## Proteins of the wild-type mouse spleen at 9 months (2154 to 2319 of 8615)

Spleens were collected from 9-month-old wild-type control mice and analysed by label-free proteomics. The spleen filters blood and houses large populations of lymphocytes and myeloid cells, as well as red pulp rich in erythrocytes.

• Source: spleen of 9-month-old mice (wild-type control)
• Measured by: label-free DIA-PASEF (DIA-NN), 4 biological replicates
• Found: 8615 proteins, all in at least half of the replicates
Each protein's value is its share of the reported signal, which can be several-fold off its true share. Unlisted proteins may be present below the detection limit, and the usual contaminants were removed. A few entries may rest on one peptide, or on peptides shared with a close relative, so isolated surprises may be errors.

2154. Basp1 – Brain acid soluble protein 1 [Q91XV3] — 75 ppm
2155. Atg7 – Ubiquitin-like modifier-activating enzyme ATG7 [Q9D906] — 75 ppm
2156. Apobr – Apolipoprotein B receptor [Q8VBT6] — 75 ppm
2157. Itih2 – Inter-alpha-trypsin inhibitor heavy chain H2 [Q61703] — 75 ppm
2158. Dpyd – Dihydropyrimidine dehydrogenase [NADP(+)] [Q8CHR6] — 74 ppm
2159. Nudt5 – ADP-sugar pyrophosphatase [Q9JKX6] — 74 ppm
2160. Nat10 – RNA cytidine acetyltransferase [Q8K224] — 74 ppm
2161. Git2 – ARF GTPase-activating protein GIT2 [Q9JLQ2] — 74 ppm
2162. Cd9 – CD9 antigen [P40240] — 74 ppm
2163. Shank3 – SH3 and multiple ankyrin repeat domains protein 3 [Q4ACU6] — 74 ppm
2164. Sap18 – Histone deacetylase complex subunit SAP18 [O55128] — 74 ppm
2165. Ptgis – Prostacyclin synthase [O35074] — 74 ppm
2166. Abcf2 – ATP-binding cassette sub-family F member 2 [Q99LE6] — 74 ppm
2167. Gys2 – Glycogen [starch] synthase, liver [Q8VCB3] — 74 ppm
2168. Exoc7 – Exocyst complex component 7 [O35250] — 74 ppm
2169. Psmd4 – 26S proteasome non-ATPase regulatory subunit 4 [O35226] — 74 ppm
2170. Mydgf – Myeloid-derived growth factor [Q9CPT4] — 74 ppm
2171. Iglv2 – LOC207685 protein [A4FU62] — 74 ppm
2172. Prex1 – Phosphatidylinositol 3,4,5-trisphosphate-dependent Rac exchanger 1 protein [Q69ZK0] — 74 ppm
2173. Aqp1 – Aquaporin-1 [Q02013] — 74 ppm
2174. Tfg – PB1 domain-containing protein [Q9D828] — 74 ppm
2175. Stbd1 – Starch-binding domain-containing protein 1 [Q8C7E7] — 74 ppm
2176. Dpp7 – Dipeptidyl peptidase 2 [Q9ET22] — 74 ppm
2177. Ripk1 – Receptor-interacting serine/threonine-protein kinase 1 [Q60855] — 74 ppm
2178. Cep350 – Centrosome-associated protein 350 [E9Q309] — 73 ppm
2179. Cept1 – Choline/ethanolaminephosphotransferase 1 [Q8BGS7] — 73 ppm
2180. Bcap31 – B-cell receptor-associated protein 31 [Q61335] — 73 ppm
2181. Vrk1 – Serine/threonine-protein kinase VRK1 [Q80X41] — 73 ppm
2182. Rragc – Ras-related GTP-binding protein C [Q99K70] — 73 ppm
2183. Snrpd3 – Small nuclear ribonucleoprotein Sm D3 [P62320] — 73 ppm
2184. Aqr – RNA helicase aquarius [Q8CFQ3] — 73 ppm
2185. Stag2 – Cohesin subunit SA-2 [O35638] — 73 ppm
2186. Gng5 – Guanine nucleotide-binding protein G(I)/G(S)/G(O) subunit gamma-5 [Q80SZ7] — 73 ppm
2187. Ndufa2 – NADH dehydrogenase [ubiquinone] 1 alpha subcomplex subunit 2 [Q9CQ75] — 73 ppm
2188. Unc13d – Protein unc-13 homolog D [B2RUP2] — 73 ppm
2189. Ndufb10 – NADH dehydrogenase [ubiquinone] 1 beta subcomplex subunit 10 [Q9DCS9] — 73 ppm
2190. Prkar2a – cAMP-dependent protein kinase type II-alpha regulatory subunit [P12367] — 73 ppm
2191. Gpx3 – Glutathione peroxidase 3 [P46412] — 73 ppm
2192. Rbm10 – RNA-binding protein 10 [Q99KG3] — 73 ppm
2193. Gyg1 – Glycogenin-1 [Q9R062] — 73 ppm
2194. Aox3 – Aldehyde oxidase 3 [G3X982] — 72 ppm
2195. Dst – Dystonin [Q91ZU6] — 72 ppm
2196. Clasp2 – CLIP-associating protein 2 [Q8BRT1] — 72 ppm
2197. Pcnp – PEST proteolytic signal-containing nuclear protein [Q6P8I4] — 72 ppm
2198. Eef1e1 – Eukaryotic translation elongation factor 1 epsilon-1 [Q9D1M4] — 72 ppm
2199. Grap2 – GRB2-related adaptor protein 2 [O89100] — 72 ppm
2200. Eif3m – Eukaryotic translation initiation factor 3 subunit M [Q99JX4] — 72 ppm
2201. Cd79a – B-cell antigen receptor complex-associated protein alpha chain [P11911] — 72 ppm
2202. Pin4 – Peptidyl-prolyl cis-trans isomerase NIMA-interacting 4 [Q9CWW6] — 72 ppm
2203. Copz1 – Coatomer subunit zeta-1 [P61924] — 72 ppm
2204. Tat – Tyrosine aminotransferase [Q8QZR1] — 72 ppm, found in 2 of 4
2205. Nck1 – SH2/SH3 adapter protein Nck1 [Q99M51] — 72 ppm
2206. Gstk1 – Glutathione S-transferase kappa 1 [Q9DCM2] — 72 ppm
2207. Ces2g – Carboxylic ester hydrolase [E9PV38] — 72 ppm
2208. Flad1 – FAD synthase [Q8R123] — 72 ppm
2209. Cox7a2 – Cytochrome c oxidase subunit 7A2, mitochondrial [P48771] — 72 ppm
2210. Eif3k – Eukaryotic translation initiation factor 3 subunit K [Q9DBZ5] — 72 ppm
2211. Gltp – Glycolipid transfer protein [Q9JL62] — 72 ppm
2212. Msh2 – DNA mismatch repair protein Msh2 [P43247] — 72 ppm
2213. Csrp2 – Cysteine and glycine-rich protein 2 [P97314] — 72 ppm
2214. Gphn – Gephyrin [Q8BUV3] — 72 ppm
2215. Pbld1 – Phenazine biosynthesis-like domain-containing protein 1 [Q9DCG6] — 72 ppm
2216. Arl3 – ADP-ribosylation factor-like protein 3 [Q9WUL7] — 72 ppm
2217. Aldh3b1 – Aldehyde dehydrogenase family 3 member B1 [Q80VQ0] — 71 ppm
2218. Gimap7 – GTPase, IMAP family member 7 [Q8R379] — 71 ppm
2219. Vamp3 – Vesicle-associated membrane protein 3 [P63024] — 71 ppm
2220. Naglu – Alpha-N-acetylglucosaminidase [O54752] — 71 ppm
2221. Nit1 – Deaminated glutathione amidase [Q8VDK1] — 71 ppm
2222. Atp6v1h – V-type proton ATPase subunit H [Q8BVE3] — 71 ppm
2223. Acat2 – Acetyl-CoA acetyltransferase, cytosolic [Q8CAY6] — 71 ppm
2224. Rfc4 – Replication factor C subunit 4 [Q99J62] — 71 ppm
2225. Cox7c – Cytochrome c oxidase subunit 7C, mitochondrial [P17665] — 71 ppm
2226. Rab4b – Ras-related protein Rab-4B [Q91ZR1] — 71 ppm
2227. Map1s – Microtubule-associated protein 1S [Q8C052] — 71 ppm
2228. Nt5c2 – Cytosolic purine 5'-nucleotidase [Q3V1L4] — 71 ppm
2229. Nln – Neurolysin, mitochondrial [Q91YP2] — 71 ppm
2230. Rer1 – Protein RER1 [Q9CQU3] — 71 ppm
2231. Myo6 – Unconventional myosin-VI [Q64331] — 71 ppm
2232. Psph – Phosphoserine phosphatase [Q99LS3] — 71 ppm
2233. Vps41 – Vacuolar protein sorting-associated protein 41 homolog [Q5KU39] — 71 ppm
2234. Ech1 – Delta(3,5)-Delta(2,4)-dienoyl-CoA isomerase, mitochondrial [O35459] — 71 ppm
2235. Fkbp1a – Peptidyl-prolyl cis-trans isomerase FKBP1A [P26883] — 71 ppm
2236. Npc2 – NPC intracellular cholesterol transporter 2 [Q9Z0J0] — 71 ppm
2237. Nmi – N-myc-interactor [O35309] — 71 ppm
2238. Ppme1 – Protein phosphatase methylesterase 1 [Q8BVQ5] — 71 ppm
2239. Prkab1 – 5'-AMP-activated protein kinase subunit beta-1 [Q9R078] — 71 ppm
2240. Gpld1 – Phosphatidylinositol-glycan-specific phospholipase D [O70362] — 70 ppm
2241. Rbm6 – RNA binding motif protein 6 [S4R1W5] — 70 ppm
2242. Inpp1 – Inositol polyphosphate 1-phosphatase [P49442] — 70 ppm
2243. Ubl4a – Ubiquitin-like protein 4A [P21126] — 70 ppm
2244. Gaa – Lysosomal alpha-glucosidase [P70699] — 70 ppm
2245. Hgd – Homogentisate 1,2-dioxygenase [O09173] — 70 ppm
2246. Pum1 – Pumilio homolog 1 [Q80U78] — 70 ppm
2247. Sgta – Small glutamine-rich tetratricopeptide repeat-containing protein alpha [Q8BJU0] — 70 ppm
2248. Frk – Tyrosine-protein kinase FRK [Q922K9] — 70 ppm
2249. Lrrc40 – Leucine-rich repeat-containing protein 40 [Q9CRC8] — 70 ppm
2250. Chordc1 – Cysteine and histidine-rich domain-containing protein 1 [Q9D1P4] — 70 ppm
2251. Commd3 – COMM domain-containing protein 3 [Q63829] — 70 ppm
2252. Lamp1 – Lysosome-associated membrane glycoprotein 1 [P11438] — 70 ppm
2253. Q8C3W1 – Uncharacterized protein C1orf198 homolog — 70 ppm
2254. Bcam – Basal cell adhesion molecule [Q9R069] — 70 ppm
2255. Rab3gap2 – Rab3 GTPase-activating protein non-catalytic subunit [Q8BMG7] — 70 ppm
2256. Apoh – Beta-2-glycoprotein 1 [Q01339] — 70 ppm
2257. Pla2g4a – Cytosolic phospholipase A2 [P47713] — 70 ppm
2258. Rab35 – Ras-related protein Rab-35 [Q6PHN9] — 70 ppm
2259. Rps29 – Small ribosomal subunit protein uS14 [P62274] — 70 ppm
2260. Mbnl2 – Muscleblind-like protein 2 [Q8C181] — 70 ppm
2261. Ifi35 – Interferon-induced 35 kDa protein homolog [Q9D8C4] — 70 ppm
2262. Brcc3 – Lys-63-specific deubiquitinase BRCC36 [P46737] — 70 ppm
2263. Ppp1cc – Serine/threonine-protein phosphatase PP1-gamma catalytic subunit [P63087] — 70 ppm
2264. Eno3 – Beta-enolase [P21550] — 70 ppm
2265. Cacna2d1 – Voltage-dependent calcium channel subunit alpha-2/delta-1 [O08532] — 69 ppm
2266. Chp1 – Calcineurin B homologous protein 1 [P61022] — 69 ppm
2267. Tom1l2 – TOM1-like protein 2 [Q5SRX1] — 69 ppm
2268. Arhgap18 – Rho GTPase-activating protein 18 [Q8K0Q5] — 69 ppm
2269. Nudt16 – U8 snoRNA-decapping enzyme [Q6P3D0] — 69 ppm
2270. Card11 – Caspase recruitment domain-containing protein 11 [Q8CIS0] — 69 ppm
2271. Abcd3 – ATP-binding cassette sub-family D member 3 [P55096] — 69 ppm
2272. Rassf2 – Ras association domain-containing protein 2 [Q8BMS9] — 69 ppm
2273. Abcb7 – Iron-sulfur clusters transporter ABCB7, mitochondrial [Q61102] — 69 ppm
2274. Cbx5 – Chromobox protein homolog 5 [Q61686] — 69 ppm
2275. Clpx – ATP-dependent clpX-like chaperone, mitochondrial [Q9JHS4] — 69 ppm
2276. Pip4k2c – Phosphatidylinositol 5-phosphate 4-kinase type-2 gamma [Q91XU3] — 69 ppm
2277. Ttpa – Alpha-tocopherol transfer protein [Q8BWP5] — 69 ppm
2278. Mospd2 – Motile sperm domain-containing protein 2 [Q9CWP6] — 69 ppm
2279. Mpi – Mannose-6-phosphate isomerase [Q924M7] — 69 ppm
2280. Hnrnph2 – Heterogeneous nuclear ribonucleoprotein H2 [P70333] — 69 ppm
2281. Gstt3 – Glutathione S-transferase theta-3 [Q99L20] — 69 ppm
2282. Sympk – Symplekin [Q80X82] — 69 ppm
2283. Sltm – SAFB-like transcription modulator [Q8CH25] — 69 ppm
2284. Ptgr3 – Prostaglandin reductase-3 [Q8BGC4] — 69 ppm
2285. Dis3l2 – DIS3-like exonuclease 2 [Q8CI75] — 69 ppm
2286. Agxt – Alanine--glyoxylate aminotransferase [O35423] — 69 ppm
2287. Nudcd1 – NudC domain-containing protein 1 [Q6PIP5] — 69 ppm
2288. Ppp4r3a – Serine/threonine-protein phosphatase 4 regulatory subunit 3A [Q6P2K6] — 68 ppm
2289. Renbp – N-acylglucosamine 2-epimerase [P82343] — 68 ppm
2290. Mmut – Methylmalonyl-CoA mutase, mitochondrial [P16332] — 68 ppm
2291. Arhgef12 – Rho guanine nucleotide exchange factor 12 [Q8R4H2] — 68 ppm
2292. Ndufab1 – Acyl carrier protein, mitochondrial [Q9CR21] — 68 ppm
2293. Rbm27 – RNA-binding protein 27 [Q5SFM8] — 68 ppm
2294. Cmah – Cytidine monophosphate-N-acetylneuraminic acid hydroxylase [Q61419] — 68 ppm
2295. Zc3h11a – Zinc finger CCCH domain-containing protein 11A [Q6NZF1] — 68 ppm
2296. Tm9sf2 – Transmembrane 9 superfamily member 2 [P58021] — 68 ppm
2297. Gk – Glycerol kinase [Q64516] — 68 ppm
2298. Hgs – Hepatocyte growth factor-regulated tyrosine kinase substrate [Q99LI8] — 68 ppm
2299. Fnta – Protein farnesyltransferase/geranylgeranyltransferase type-1 subunit alpha [Q61239] — 68 ppm
2300. Map2k1 – Dual specificity mitogen-activated protein kinase kinase 1 [P31938] — 68 ppm
2301. Apool – MICOS complex subunit Mic27 [Q78IK4] — 68 ppm
2302. Mink1 – Misshapen-like kinase 1 [Q9JM52] — 68 ppm
2303. Synj1 – Synaptojanin-1 [Q8CHC4] — 68 ppm
2304. Srrm1 – Serine/arginine repetitive matrix protein 1 [Q52KI8] — 68 ppm
2305. Vps16 – Vacuolar protein sorting-associated protein 16 homolog [Q920Q4] — 68 ppm
2306. Tmt1a – Methyltransferase like 7A1 [Q8C6B0] — 68 ppm
2307. Napsa – Napsin-A [O09043] — 68 ppm
2308. Abhd16a – Phosphatidylserine lipase ABHD16A [Q9Z1Q2] — 68 ppm
2309. Ripk3 – Receptor-interacting serine/threonine-protein kinase 3 [Q9QZL0] — 68 ppm
2310. Helz2 – 3'-5' exoribonuclease HELZ2 [E9QAM5] — 68 ppm
2311. Rad23a – UV excision repair protein RAD23 homolog A [P54726] — 68 ppm
2312. Acsm1 – Acyl-coenzyme A synthetase ACSM1, mitochondrial [Q91VA0] — 68 ppm
2313. Ctbs – Di-N-acetylchitobiase [Q8R242] — 68 ppm
2314. Ppil1 – Peptidyl-prolyl cis-trans isomerase-like 1 [Q9D0W5] — 68 ppm
2315. Ubqln2 – Ubiquilin-2 [Q9QZM0] — 67 ppm
2316. Elane – Neutrophil elastase [Q3UP87] — 67 ppm
2317. Cpsf3 – Cleavage and polyadenylation specificity factor subunit 3 [Q9QXK7] — 67 ppm
2318. Htt – Huntingtin [P42859] — 67 ppm
2319. Wdr33 – pre-mRNA 3' end processing protein WDR33 [Q8K4P0] — 67 ppm